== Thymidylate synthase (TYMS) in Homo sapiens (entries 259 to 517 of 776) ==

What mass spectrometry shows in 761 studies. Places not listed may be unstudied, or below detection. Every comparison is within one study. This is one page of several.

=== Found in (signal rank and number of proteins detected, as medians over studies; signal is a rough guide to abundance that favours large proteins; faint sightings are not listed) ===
  A431 cells | rank 2700 of 8000 (2 studies, 1300 to 4100)
  SaOS-2 cells | rank 2200 of 5400 (2 studies, 2100 to 2400)
  LNCaP cells | rank 2400 of 6000 (5 studies, 2200 to 4400)
  RPMI-8226 cells | rank 2400 of 6200 (2 studies, 2000 to 2800)
  C-28/I2 cells | rank 1900 of 3800 (1 study)
  A549 cells | rank 2500 of 6700 (20 studies, middle half 1900 to 3000)
  Ishikawa cells | rank 2300 of 5400 (2 studies, 1900 to 2700)
  cultured cancer cells | rank 2800 of 8300 (1 study)
  Panc 10.05 cells | rank 2300 of 5500 (1 study)
  SK-N-BE(2)-C cells | rank 2100 of 4700 (1 study)
  bone marrow stromal stem cells | rank 1900 of 3700 (1 study)
  OE33 cells | rank 2300 of 5500 (1 study)
  A549-hACE2 cells (Homo sapiens with Severe acute respiratory syndrome coronavirus 2) | rank 2600 of 6700 (1 study)
  pancreatic cancer cells | rank 2700 of 7000 (2 studies, 1400 to 3900)
  NB1 cells | rank 2900 of 8300 (2 studies, 1900 to 3900)
  double-positive cells | rank 2400 of 5800 (1 study)
  low-density neutrophils | rank 1800 of 3200 (1 study)
  keratinocytes | rank 2300 of 4900 (1 study)
  SUM159PT cells | rank 2500 of 6000 (4 studies, 1100 to 3700)
  dermal lymphatic endothelial cells | rank 2200 of 4600 (1 study)
  SW620 cells | rank 2700 of 6700 (4 studies, 1300 to 4000)
  BeWo b30 cells | rank 2100 of 4000 (1 study)
  medulloblastoma | rank 2900 of 7700 (2 studies, 2700 to 3200)
  cancer cell lines | rank 2800 of 6900 (2 studies, 2300 to 3300)
  MEG-01 cells | rank 2900 of 7300 (2 studies, 1100 to 4700)
  astrocytes | rank 1700 of 2400 (1 study)
  fibroblasts | rank 2800 of 6800 (5 studies, 2300 to 3800)
  kidney endothelial cells | rank 3100 of 8500 (1 study)
  NCI-H292 cells | rank 2600 of 6000 (1 study)
  JSQ-3 cells | rank 1900 of 3300 (1 study)
  HK-2 cells | rank 2300 of 4600 (2 studies, 1800 to 2900)
  pelvis | rank 2500 of 5400 (1 study)
  SW48 cells | rank 2000 of 3400 (1 study)
  TIG-3 cells | rank 2800 of 6700 (1 study)
  A549-hACE2 cells | rank 2800 of 6700 (1 study)
  HT-29 cells | rank 3000 of 7500 (5 studies, 1300 to 4800)
  HUVEC | rank 3000 of 7500 (4 studies, 2300 to 3500)
  teratoma | rank 2000 of 3400 (1 study)
  iPSC-derived astrocytes (Homo sapiens with JC polyomavirus) | rank 3000 of 7600 (1 study)
  OCI cells | rank 1900 of 2900 (1 study)
  T47D cells | rank 2500 of 5300 (4 studies, 1100 to 4400)
  Caco-2 cells (Homo sapiens with Severe acute respiratory syndrome coronavirus 2) | rank 2500 of 5100 (4 studies, 2000 to 3300)
  iPSC-derived cardiomyocyte differentiation culture | rank 2300 of 4400 (1 study)
  BT-549 cells | rank 2900 of 7000 (3 studies, 1500 to 4400)
  neuroblastoma cells | rank 2200 of 3800 (1 study)
  MCF-7 cells | rank 2900 of 7000 (12 studies, middle half 2000 to 3700)
  activated CD4+ T cells | rank 2100 of 3400 (1 study)
  OMM2.3 cells | rank 2000 of 3300 (1 study)
  frontal lobe | rank 1900 of 3000 (1 study)
  A549 cells (Homo sapiens with Severe acute respiratory syndrome coronavirus 2) | rank 2300 of 4100 (4 studies, 1500 to 4800)
  medulloblastoma tumor | rank 3200 of 8300 (1 study)
  92-1 cells | rank 1900 of 2900 (1 study)
  PNT1A cells | rank 2600 of 5300 (1 study)
  brainstem organoids | rank 2000 of 3000 (1 study)
  iPSC-derived neuronal cells | rank 3100 of 7600 (1 study)
  neurons | rank 2700 of 5800 (1 study)
  acute myeloid leukemia cells | rank 2400 of 4300 (1 study)
  SeAx cells | rank 2100 of 3500 (1 study)
  pluripotent stem cell-derived neurons | rank 2300 of 4100 (1 study)
  HMC3 cells | rank 3300 of 8100 (2 studies, 1600 to 5000)
  stem cell-derived cerebral organoids | rank 2700 of 5600 (1 study)
  BE(2)-C cells | rank 2700 of 5400 (2 studies, 2100 to 3300)
  Mast97 cells | rank 3400 of 8700 (1 study)
  BT-20 cells | rank 2300 of 4000 (1 study)
  HFF-1 cells | rank 2700 of 5400 (3 studies, 980 to 4200)
  iPSC-derived podocytes | rank 2200 of 3400 (1 study)
  cultured breast cell line | rank 3100 of 6900 (1 study)
  HaCaT cells | rank 3500 of 9000 (2 studies, 2700 to 4400)
  breast | rank 2900 of 5900 (1 study)
  skin fibroblasts | rank 3100 of 6800 (2 studies, 2100 to 4100)
  JJN-3 cells | rank 3500 of 8400 (1 study)
  MEL202 R625G-DEG cells | rank 3400 of 7900 (1 study)
  WPMY-1 cells | rank 2100 of 3100 (1 study)
  HGEK-16 gingival keratinocytes (Homo sapiens with Aggregatibacter aphrophilus with Aggregatibacter actinomycetemcomitans) | rank 2200 of 3300 (1 study)
  DKFZ-BT66 cells | rank 2900 of 5700 (1 study)
  liver sinusoidal endothelial cells | rank 3200 of 6800 (1 study)
  iPSC-derived cardiac cells | rank 3200 of 6800 (1 study)
  AGS cells | rank 2800 of 5300 (3 studies, 1300 to 3200)
  Huh7 cells (Homo sapiens with MERS coronavirus) | rank 3200 of 6900 (1 study)
  A549 cells (Homo sapiens with Influenza A virus) | rank 2900 of 5600 (3 studies, 2400 to 5200)
  AML cells | rank 2900 of 5700 (2 studies, 2700 to 3200)
  urothelial tumoroids | rank 2400 of 3800 (1 study)
  fibroblasts (Homo sapiens with Murine respirovirus) | rank 3400 of 7300 (1 study)
  meibomian gland carcinoma cells | rank 2400 of 3800 (1 study)
  JeKo-1 cells | rank 2900 of 5500 (1 study)
  jejunal enteroids | rank 3300 of 6700 (1 study)
  low-grade serous ovarian cancer cells | rank 2300 of 3400 (1 study)
  kidney organoids | rank 2400 of 3500 (1 study)
  N/TERT keratinocytes | rank 2800 of 4700 (1 study)
  embryonic stem cells | rank 3700 of 8100 (4 studies, 2600 to 4400)
  SW1463 cells | rank 3800 of 8600 (1 study)
  tonsil | rank 2900 of 5000 (1 study)
  NCI-H1568 cells | rank 3500 of 7200 (1 study)
  SK-OV-3 cells | rank 2900 of 4800 (3 studies, 1800 to 3200)
  SK-N-BE(2) cells | rank 3400 of 6800 (2 studies, 3400 to 3500)
  Huh7 cells (Homo sapiens with SARS coronavirus) | rank 3300 of 6500 (1 study)
  lung endothelial cells | rank 3900 of 8500 (1 study)
  vertebra | rank 3200 of 5700 (1 study)
  leukemic stem/progenitor cells | rank 3700 of 7800 (1 study)
  mammary epithelial and breast cancer cell lines | rank 2800 of 4300 (1 study)
  A549 cells (Homo sapiens with Human adenovirus C serotype 5) | rank 3200 of 5600 (1 study)
  VL-17A cells | rank 3400 of 6100 (1 study)
  foreskin fibroblasts | rank 3600 of 7200 (1 study)
  DKFZ-BT40 cells | rank 3200 of 5600 (1 study)
  cardiac organoids | rank 3500 of 6600 (1 study)
  iPSC-derived neurons | rank 3600 of 6900 (5 studies, 1600 to 4000)
  HFF-1 cells (Homo sapiens with Human betaherpesvirus 5) | rank 3100 of 5100 (1 study)
  MDA-MB-415 cells | rank 2800 of 4000 (1 study)
  mesenchymal stem cells | rank 3700 of 6900 (2 studies, 3600 to 3700)
  patient-derived glioblastoma cells | rank 2900 of 4100 (1 study)
  pluripotent stem cells | rank 3500 of 5600 (1 study)
  endothelial colony forming cells | rank 4300 of 8300 (1 study)
  MCF10A cells | rank 4100 of 7500 (2 studies, 3500 to 4700)
  HFFF-TERT fibroblasts (Homo sapiens with Vaccinia virus) | rank 3900 of 6900 (2 studies, 3800 to 4100)
  LNCaP AI cells | rank 3900 of 6700 (1 study)
  cervical squamous cell carcinoma cells | rank 3800 of 6300 (1 study)
  Calu-3 cells (Homo sapiens with Severe acute respiratory syndrome coronavirus 2) | rank 4100 of 7400 (1 study)
  HPAC cells | rank 3700 of 6100 (1 study)
  KYSE-270 cells | rank 4400 of 8300 (1 study)
  cancer-associated fibroblasts | rank 4100 of 6700 (2 studies, 4000 to 4200)
  Calu-3 cells | rank 4300 of 7400 (1 study)
  RCC4 cells | rank 4100 of 6300 (1 study)
  KCNR cells | rank 4800 of 8700 (1 study)
  iPSC-derived cardiomyocytes | rank 4000 of 6000 (3 studies, 1500 to 5100)
  K029A cells | rank 4300 of 6600 (1 study)
  luminal progenitor cells | rank 4000 of 5800 (1 study)
  gastric cancer cell lines | rank 4600 of 7500 (1 study)
  fibroblasts (Homo sapiens with Human betaherpesvirus 5) | rank 4400 of 6900 (1 study)
  lung | rank 4700 of 7800 (2 studies, 2700 to 6600)
  placenta barrier model | rank 4400 of 7000 (1 study)
  SU.86.86 cells | rank 4700 of 7900 (1 study)
  GP2d cells | rank 4200 of 6200 (1 study)
  2-cell embryo | rank 4200 of 6100 (1 study)
  liver endothelial cells | rank 4900 of 8400 (1 study)
  choroid plexus organoids | rank 4400 of 6300 (1 study)
  SW1990 cells | rank 4600 of 7000 (1 study)
  CD34+ hematopoietic stem/progenitor cells | rank 4600 of 7000 (1 study)
  iPSC-derived macrophages | rank 5400 of 9100 (1 study)
  iPSC-derived endothelial cells | rank 4600 of 6700 (1 study)
  colon organoids | rank 5000 of 7500 (1 study)
  iPSC-derived neural cells | rank 5300 of 8300 (1 study)
  NCI-H929 cells | rank 5400 of 8500 (1 study)
  iPSC-derived dopaminergic neurons | rank 5500 of 8800 (1 study)
  cardiac endothelial cells | rank 5400 of 8400 (1 study)
  MCF7 and T47D cells | rank 5100 of 7400 (1 study)
  blood outgrowth endothelial cells | rank 5500 of 8300 (1 study)
  TT cells | rank 5600 of 8100 (1 study)
  PSN1 cells | rank 5900 of 8900 (1 study)

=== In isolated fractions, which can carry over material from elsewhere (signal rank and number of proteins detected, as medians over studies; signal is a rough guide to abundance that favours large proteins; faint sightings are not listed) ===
  U2OS cells, mitochondrial membranes | rank 170 of 3600 (1 study)
  U2OS cells, SDS-insoluble fraction | rank 230 of 1000 (1 study)
  SHEP21N cells, membranes | rank 460 of 3200 (1 study)
  MIA PaCa-2 cells, soluble fraction | rank 380 of 2000 (1 study)
  apoptotic bodies, extracellular vesicles | rank 450 of 2200 (1 study)
  K562 cells, NP-40-soluble fraction | rank 700 of 5400 (1 study)
  IMR-90 cells, soluble fraction | rank 890 of 7100 (1 study)
  U2OS cells, mitochondria-enriched membranes | rank 700 of 3900 (1 study)
  KG-1a cells, SMA-resistant membranes | rank 640 of 2700 (1 study)
  U937 cells, culture medium | rank 580 of 2100 (1 study)
  MDA-MB-231 cells, cytosol | rank 820 of 4200 (1 study)
  HEK293 cells, soluble fraction | rank 840 of 4300 (1 study)
  HEK293F cells, cytoplasm | rank 1000 of 5700 (1 study)
  Jurkat cells, extracellular vesicles | rank 870 of 4100 (2 studies, 780 to 950)
  C-33 A cells, cytoplasm | rank 660 of 2300 (1 study)
  HEK293F cells, cytosol | rank 780 of 2900 (1 study)
  LAPC-4 cells, extracellular vesicles | rank 1200 of 5600 (1 study)
  HEK293 cells, cytosol | rank 980 of 3500 (1 study)
  neuroblastoma xenograft, plasma membrane | rank 1100 of 4300 (1 study)
  fibroblasts, cytosol (Homo sapiens with Murine respirovirus) | rank 1500 of 5900 (1 study)
  HEK293 cells, mitochondria | rank 1700 of 7000 (2 studies, 1700 to 1800)
  fibroblasts, cytosol | rank 1600 of 6100 (1 study)

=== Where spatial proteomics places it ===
  cytosol | U2OS cells, HEK293 cells, SGBS preadipocytes

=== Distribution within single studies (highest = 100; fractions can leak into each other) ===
  bone cancer cell lines 100, haematopoietic and lymphoid cancer cell lines 80, soft tissue cancer cell lines 80, autonomic ganglia cancer cell lines 72, down to biliary tract cancer cell lines 31
  HCC1187 cells 100, HCC1937 cells 70, BT-549 cells 68, HCC1569 cells 53, down to SK-BR-3 cells 35
  SUM149PT cells 100, CAL-51 cells 91, HCC1143 cells 70, MDA-MB-157 cells 56, down to HCC1419 cells 27
  BT-549 cells 100, MDA-MB-468 cells 97, MDA-MB-231 cells 81, HCC1937 cells 70, down to SUM185PE cells 31
  neural progenitor cells 100, induced pluripotent stem cells 30
  embryoid bodies 100, foreskin fibroblasts 45, induced pluripotent stem cells 42
  Caki-1 cells 100, ECRF24 cells 59, Caki-2 cells 50, ACHN cells 49, down to A-498 cells 32
  U-937 cells 100, KG-1a cells 99, UT-7 cells 83, OCI-AML2 cells 54, down to MOLM-13 cells 16
  SK-MEL-1 cells 100, G-361 cells 71, SH-4 cells 67, SK-MEL-3 cells 42, down to RPMI-7951 cells 30
  Jurkat cells 100, COG-LL-332h cells 73, MOLT-17 cells 66, PF-382 cells 64, down to TALL-104 cells 22
  COR-L24 cells 100, KYSE-270 cells 30, SU.86.86 cells 23, TT cells 10
  Jurkat cells 100, HEK293T cells 30, SK-N-AS cells 29, CAL-33 cells 12
  U2OS cells 100, HEK293T cells 37, RPE1 cells 35, HCT116 cells 34
  HLF cells 100, PH5CH hepatocytes 88, HLE cells 60, HuH-6 cells 34, down to SNU-182 cells 10
  LPS141 cells 100, BLM cells 58, SK-MEL-2 cells 56, NCI-H2030 cells 53, down to MCF7 cells 6
  MIA PaCa-2 cells 100, PANC-1 cells 88, Panc 10.05 cells 66, HPAC cells 26, down to AsPC-1 cells 9
  U2OS cells 100, Jurkat cells 80, K562 cells 74, HEK293 cells 39, down to LNCaP cells 1
  PH5CM-LTb1 cells 100, PH5CH-LTm cells 52, HLF cells 42, PH5CH cells 37, down to SNU-182 cells 4
  NCI-H23 cells culture medium 100, NCI-H1975 cells culture medium 28, NCI-H1437 cells culture medium 13
  ES-2 cells 100, IGROV1 cells 82, JHOC-5 cells 70, CaOV3 cells 60, down to KURAMOCHI cells 13
  fractions of neural stem cells: cytosol 100, whole 71, nucleus 19
  MDA-MB-231 cells 100, BT-549 cells 19, MCF10A cells 3
  fractions of MDA-MB-231 cells: blebbisomes 100, small extracellular vesicles 95, motile vesicles 79, large extracellular vesicles 47

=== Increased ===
  22Rv1 prostate cancer cells vs benign RWPE-1 cells, both in MEM — human 22Rv1 prostate cancer cells vs human RWPE-1 benign prostate epithelial cells — 2× (n=3)
  TYW2 knockout vs wild type — human A375 melanoma cells — 1.6× (n=6)
  BRAF-inhibitor-resistant A375R vs parental A375, both DMSO-treated — BRAF-inhibitor-resistant human A375R melanoma cells selected with PLX4032 vs human A375 melanoma cells — 1.5× (n=4)
  NS1 G184R vs NS1 G184 virus (dsRNA-binding mutant, F103/M106 background) — human A549 cells — 1.6× (n=6)
  EBV infection (4 days) vs uninfected — primary B cells isolated from human peripheral blood and cultured — 19× (n=3)
  EBV infection (7 days) vs uninfected — primary B cells isolated from human peripheral blood and cultured — 18× (n=3)
  EBV infection (14 days) vs uninfected — primary B cells isolated from human peripheral blood and cultured — 19× (n=3)
  EBV infection (28 days) vs uninfected — primary B cells isolated from human peripheral blood and cultured — 15× (n=3)
  BT-549 triple-negative breast cancer cells vs non-tumorigenic MCF-10A cells — human BT-549 breast cancer cells vs human MCF-10A breast epithelial cells — 6.7× (n=9)
  SARS-CoV-2 infection (24 h) vs mock — human Calu-3 cells — 1.3× (n=3)
  day 25 vs day 0 of differentiation — human cerebral organoids derived from stem cells — 1.3× (n=4)
  day 43 vs day 0 of differentiation — human cerebral organoids derived from stem cells — 1.6× (n=4)
  embryoid bodies vs iPSCs — embryoid bodies differentiated from human hi12 iPSCs vs human hi12 induced pluripotent stem cells — 2.4× (n=3)
  BRG1 knockout after 8 months vs early time point — human HCT116 colorectal cancer cells — 1.9× (n=2)
  heat shock vs control — crude chromatin fraction of human HEK293 cells — 7.8× (n=3)
  heat shock followed by recovery vs control — crude chromatin fraction of human HEK293 cells — 6.4× (n=3)
  AAV5 triple transfection (72 h) vs mock transfection — human FreeStyle 293-F (HEK293) suspension cells — 1.7× (n=3)
  COX6B1 knockout vs wild type — human HEK293 cells — 1.5× (n=3)
  chronic heat stress 39 °C for 1 day vs 37 °C, wild type — human HEK293T cells — 1.5× (n=3)
  10-fold excess cysteine vs complete medium (24 h) — human HEK293T cells — 1.6× (n=4)
  MG132 vs DMSO in complete medium — human HEK293T cells — 2.6× (n=4)
  MG132 vs DMSO in cysteine-free medium — human HEK293T cells — 3.1× (n=4)
  HCMV infection (72 h) vs mock, in wild-type cells — human HFF-1 foreskin fibroblasts — 3.4× (n=4)
  NCGC-6782 (1 µM, 24 h) vs DMSO — human HT-1080 cells — 1.7× (n=4)
  6 h (S phase) vs 0 h after release from palbociclib arrest — human hTERT-RPE-1 cells synchronised with palbociclib — 1.4× (n=2)
  10 h (G2) vs 0 h after release from palbociclib arrest — human hTERT-RPE-1 cells synchronised with palbociclib — 1.9× (n=2)
  15 h (M/early G1) vs 0 h after release from palbociclib arrest — human hTERT-RPE-1 cells synchronised with palbociclib — 2.2× (n=2)
  day 10 vs day 0 of neuronal differentiation — H9 human embryonic stem cells differentiating into induced neurons by NGN2 induction — 1.5× (n=2)
  FAM134A/B/C, TEX264 and CCPG1 quintuple knockout vs wild type — day-12 induced neurons derived from human H9 embryonic stem cells — 1.4× (n=3)
  ATG12 knockout vs wild type — day-12 induced neurons derived from human H9 embryonic stem cells — 1.3× (n=3)
  iPSC 201B7 vs parental dermal fibroblasts — human induced pluripotent stem cells 201B7 vs human dermal fibroblasts HDF1388 in culture — 2.9× (n=3)
  JC polyomavirus infection (day 14) vs mock infection — small extracellular vesicles from the supernatant of human iPSC-derived astrocytes — quantified only in JCPyV D14 (n=4)
  JC polyomavirus infection (day 21) vs mock infection — small extracellular vesicles from the supernatant of human iPSC-derived astrocytes — quantified only in JCPyV D21 (n=4)
  JC polyomavirus infection (day 28) vs mock infection — small extracellular vesicles from the supernatant of human iPSC-derived astrocytes — quantified only in JCPyV D28 (n=4)
  day 3 of neuronal differentiation vs undifferentiated iPSCs — human KOLF2.1J iPSCs differentiated into neurons in culture — 1.6× (n=5)
  day 3 vs day 0 of doxycycline-induced NGN3 differentiation — human NGN3-inducible iPSC-derived neurons (NGN3m line) differentiated in culture — 2.6× (n=3)
  H1N1 (MOI 5, 48 h) vs mock infection — human iPSC-derived (KOLF2.1J) neurons differentiated for 21 days — 1.7× (n=3)
  chronic BRAF-inhibitor resistant vs parental, both DMSO-treated — human K029A melanoma cells — 2.6× (n=3)
  pitavastatin plus GGPP vs pitavastatin alone, in BRAF-inhibitor resistant cells — human K029A melanoma cells — 1.7× (n=3)
  PUM2 siRNA vs non-targeting siRNA — human KGN granulosa tumor cells — 2.7× (n=3)
  squamous cell carcinoma vs adenocarcinoma — early-stage non-small cell lung cancer tumours — 1.3× (n=32)
  large cell carcinoma vs adenocarcinoma — early-stage non-small cell lung cancer tumours — 1.7× (n=22)
  large cell neuroendocrine carcinoma vs adenocarcinoma — early-stage non-small cell lung cancer tumours — 2.5× (n=10)
  stimulation (anti-CD3/CD28, IL-12, IL-18, 18 h) vs IL-2 only — IL-2 expanded human MAIT cells isolated from blood and cultured — 1.7× (n=4)
  MDA-MB-231 triple-negative breast cancer cells vs non-tumorigenic MCF-10A cells — human MDA-MB-231 breast cancer cells vs human MCF-10A breast epithelial cells — 34× (n=9)
  neural progenitor cells vs pluripotent stem cells — neural progenitor cells differentiated from human induced pluripotent stem cells vs human induced pluripotent stem cells — 3.2× (n=6)
  day 21 neural stem cells vs day 0 iPSCs — 3D neural stem cell spheroids derived from human SBAD2 iPSCs by neural induction vs human SBAD2 induced pluripotent stem cells — 2.2× (n=5)
  PC3 prostate cancer cells vs benign RWPE-1 cells, both in MEM — human PC3 prostate cancer cells vs human RWPE-1 benign prostate epithelial cells — 4.4× (n=3)
  cisplatin-induced drug-resistant cells vs parental — single human PC3 prostate cancer cells — 2.5× (n=72)
  late-stage vs early-stage model — bioprinted 3D vascularized placenta barrier tissue models made from primary human trophoblasts and stroma cells — 5.1× (n=3)
  fragile X syndrome vs control — neurons differentiated from human pluripotent stem cells — 2× (n=4)
  STAU1 knockdown vs control — human RD embryonal rhabdomyosarcoma cells — 3.3× (n=3)
  miR-143 mimic vs scrambled control miRNA — primary human retinal endothelial cells — 3.5× (n=4)
  12 h after enzymatic dissociation vs undissociated monolayer — human induced pluripotent stem cell-derived retinal pigment epithelium monolayers — 1.4× (n=3)
  48 h after enzymatic dissociation vs undissociated monolayer — human induced pluripotent stem cell-derived retinal pigment epithelium monolayers — 2.9× (n=3)
  VZV infection (30 h) vs uninfected — human SK-N-BE2 neuroblastoma cells — 2× (n=4)
  1 day vs 0 min of differentiation — human pluripotent stem cells differentiating into cerebral organoids — 1.3× (n=4)
  4 days vs 0 min of differentiation — human pluripotent stem cells differentiating into cerebral organoids — 1.7× (n=4)
  8 days vs 0 min of differentiation — human pluripotent stem cells differentiating into cerebral organoids — 1.7× (n=4)
  chemotherapy vs DMSO — human SW620 colorectal adenocarcinoma cells expressing HLA-A*03:01 — 1.5× (n=3)
  type B3 thymoma vs type A thymoma — human thymus tissue — quantified only in thymoma B3 (n=5)
  10 µM ALGERNON (72 h) vs untreated — human U251 glioblastoma cells — 1.6× (n=3)
  32 °C vs 37 °C in non-silencing control cells — human U-2 OS osteosarcoma cells — 2× (n=4)
  32 °C vs 37 °C in CPSF6 knockdown cells — human U-2 OS osteosarcoma cells — 3.9× (n=4)
  etoposide-resistant WERI-ETOR vs parental WERI-RB1 — human WERI-RB1 retinoblastoma cells — 1.6× (n=5)